## At5g02280 – Trafficking protein particle complex subunit in Arabidopsis thaliana

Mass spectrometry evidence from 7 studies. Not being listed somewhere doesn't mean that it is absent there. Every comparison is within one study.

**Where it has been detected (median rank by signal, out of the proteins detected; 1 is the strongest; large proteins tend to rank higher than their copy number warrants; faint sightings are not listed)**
* root	no. 2600 of 7600 (3 studies, 2400 to 3500)
* seedling	no. 3000 of 6100 (3 studies, 2700 to 3600)
* whole plant	no. 3900 of 7700 (2 studies, 2400 to 5400)